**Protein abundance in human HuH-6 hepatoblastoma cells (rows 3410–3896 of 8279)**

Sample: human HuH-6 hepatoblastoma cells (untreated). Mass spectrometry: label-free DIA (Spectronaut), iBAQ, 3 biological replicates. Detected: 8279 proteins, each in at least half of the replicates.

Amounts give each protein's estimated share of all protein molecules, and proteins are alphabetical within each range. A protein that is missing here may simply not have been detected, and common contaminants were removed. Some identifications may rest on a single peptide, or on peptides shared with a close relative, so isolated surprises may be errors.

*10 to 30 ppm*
* ABAT
* ABHD17B
* ACAD8
* ACP2
* ACSF2
* ACSS3
* ACTR10
* ADA
* ADNP
* AGO1
* AGO2
* AGXT
* AIF1L
* AKR7A3
* AKT1S1
* ALDH16A1
* ALG12
* ANKFY1
* ANKHD1
* ANKLE2
* ANXA9
* AP1S3
* AP3D1
* APIP
* APOBEC3B
* APTX
* ARFRP1
* ARIH1
* ARIH2
* ARL6IP1
* ARMC10
* ASAH1
* ASCC1
* ASCC3
* ASDURF
* ASF1A
* ASH2L
* ASMTL
* ATE1
* ATP13A1
* ATP6V0A1
* ATXN7L3B
* AURKAIP1
* B4GALT4
* B4GALT7
* BCL10
* BCL7B
* BCS1L
* BLOC1S1
* BOD1
* BRCC3
* BRI3BP
* BRPF3
* C10orf67
* C1orf174
* CAMSAP3
* CAP2
* CARMIL1
* CASK
* CBX8
* CCDC166
* CD151
* CDC23
* CDC26
* CDC42EP2
* CDC42SE2
* CDIPT
* CDK5RAP1
* CDK7
* CDS2
* CERT1
* CFAP298
* CHAF1B
* CHAMP1
* CHCHD6
* CHEK1
* CHMP2B
* CLASP2
* CLN6
* COMMD1
* COMMD10
* COMMD3
* COMMD4
* COMMD6
* COQ5
* COQ8A
* CRYBG2
* CST1
* CTSH
* CTTNBP2NL
* CUL5
* CUTC
* CWC27
* CXorf38
* CYP2S1
* CYSTM1
* DCAF7
* DCAKD
* DDAH2
* DEGS1
* DERL2
* DHRS7
* DHX29
* DHX33
* DHX38
* DIPK2A
* DNAJC1
* DNAJC13
* DOCK7
* DPP9
* DPYSL4
* DTWD1
* DUS2
* DUSP22
* DYNLT1
* EARS2
* ECSIT
* EIPR1
* ELMOD2
* ELOA
* EPHB2
* EPS15
* EPS8L3
* ERGIC2
* EXOC3
* EXT2
* FADS1
* FAM20B
* FAM3B
* FAM50B
* FAM83D
* FANCI
* FAR1
* FBXO4
* FKBP15
* FKBP5
* FLAD1
* FLRT3
* FLYWCH2
* FNTA
* FOXA2
* GABARAP
* GABARAPL1
* GEMIN8
* GHDC
* GID8
* GINS2
* GINS4
* GLA
* GOLGA4
* GOLGA5
* GOLGA7
* GOLIM4
* GOPC
* GPAA1
* GPAT3
* GPATCH4
* GPC1
* GPD1L
* GPHN
* GPRC5C
* GRIPAP1
* GSTM2
* GTF2E2
* GTF2H2
* GTF3C1
* GTF3C4
* GTSE1
* GYS1
* H1-3
* HABP4
* HAGH
* HAX1
* HBS1L
* HDDC3
* HECTD1
* HGFAC
* HIGD2A
* HKDC1
* HMGCR
* HMMR
* HNMT
* HRAS
* HSD17B7
* HSDL1
* ICMT
* IKBKG
* ILVBL
* IMPA2
* IMUP
* INO80C
* INPP1
* INTS13
* ISY1
* ITCH
* JAGN1
* KCTD5
* KDM2A
* KDM3B
* KIAA1217
* KIAA2013
* KIF1C
* KIF23
* KNL1
* L2HGDH
* LAMA5
* LANCL2
* LARP7
* LEMD3
* LENG1
* LGMN
* LMCD1
* LMF2
* LNPEP
* LNPK
* LRBA
* LRRFIP2
* LRWD1
* LZTFL1
* MAB21L4
* MAFG
* MAK16
* MAP1S
* MAP2K6
* MAP7D1
* MAPRE3
* MDC1
* MECR
* MED15
* METTL13
* METTL16
* MFN1
* MGAT2
* MMS19
* MMTAG2
* MMUT
* MOB1A
* MOCS3
* MOSPD1
* MPZL2
* MRPL10
* MRPL30
* MRPL35
* MRPL42
* MRPL51
* MRPS12
* MSRA
* MT-ATP6
* MT-ND1
* MT-ND4
* MTG1
* MTG2
* MTMR6
* MTRR
* MVB12A
* MYO18A
* MYO1D
* NAA30
* NAA35
* NAA40
* NADK
* NAGLU
* NARS2
* NAXD
* NCKIPSD
* NDC80
* NDUFA1
* NDUFA3
* NDUFAF1
* NEK9
* NME6
* NOP9
* NPC1
* NSUN6
* NT5C3A
* NUB1
* NUDT14
* NUDT4B
* NUMB
* NUP160
* NVL
* ODR4
* OSBPL8
* OTULIN
* P3H2
* PAPSS2
* PATL1
* PBRM1
* PCCA
* PCID2
* PDCL
* PDE6D
* PET100
* PEX14
* PHAX
* PHF6
* PHLDB2
* PI4K2A
* PIGU
* PINX1
* PKN1
* PKN2
* PLCB3
* PLEKHA6
* PLGRKT
* PLPP3
* PLS1
* PLXNB2
* POFUT2
* POLD3
* POLR2D
* POM121C
* PPM1F
* PPP1R10
* PPP2R5C
* PPP4R1
* PPP4R3B
* PRCC
* PRKAA1
* PRKAB1
* PROCR
* PRP4K
* PRRC2A
* PSME3IP1
* PSMG3
* PTBP2
* PTCD1
* PTGIS
* PTPMT1
* PURB
* PWP2
* PXMP2
* QTRT1
* RAB11FIP1
* RAB17
* RAB24
* RAB27A
* RAD23A
* RBBP5
* RBM38
* RBM5
* RETSAT
* RFC1
* RHPN2
* RIF1
* RIOK2
* RNF214
* RNF40
* RRP36
* SARM1
* SCO2
* SDC1
* SELP
* SERPINE2
* SERPINF1
* SFXN2
* SH3BP1
* SHC1
* SIN3A
* SKIC2
* SKP2
* SLAIN2
* SLBP
* SLC12A4
* SLC27A2
* SLC29A1
* SLC2A8
* SLC39A4
* SLC4A1AP
* SLC4A2
* SLC5A6
* SLC7A1
* SMARCA2
* SMG9
* SMIM12
* SMIM28
* SMYD2
* SNTB2
* SNX15
* SNX24
* SPAG5
* SPAST
* SPC24
* SPECC1
* SPECC1L
* SPPL2C
* SRFBP1
* SRPK2
* SRR
* STK17A
* STK3
* STRN4
* STUB1
* STXBP3
* SUGP2
* SUMF1
* SUN2
* SURF2
* SYMPK
* SYNPO
* SYS1
* TACC1
* TAF15
* TARS2
* TBC1D9B
* TBCC
* TBCD
* TEX36
* TFIP11
* THOC2
* THOC5
* TIMM17B
* TIMM22
* TIMM29
* TLE1
* TLN2
* TMBIM6
* TMED1
* TMEM192
* TMEM209
* TMEM223
* TMEM70
* TMT1B
* TMUB1
* TMX4
* TNPO3
* TOMM6
* TOR1A
* TP53BP1
* TPRN
* TPST1
* TRAF2
* TRAM1
* TRAPPC5
* TRIP12
* TRMT1
* TRMT11
* TRMT2A
* TRUB1
* TSEN34
* TSPAN14
* TTC19
* TUSC3
* TXN2
* UBASH3B
* UBE2E1
* UBE2F
* UBE2G1
* UBE2Q1
* UBE3A
* UBE3C
* UBE4A
* UBE4B
* UFSP2
* UPF2
* UQCC2
* UQCC3
* URGCP
* URI1
* USP11
* USP47
* UTP20
* UTP3
* UTP6
* VMA12
* VMA22
* VPS16
* VPS18
* VPS26B
* VPS33A
* VPS36
* WARS2
* WDR36
* WDR4
* WDR70
* WLS
* WNK1
* XPC
* YBEY
* YBX2
* YIPF3
* YLPM1
* YTHDC1
* ZBTB10
* ZC3HC1
* ZFP36L1
* ZNF428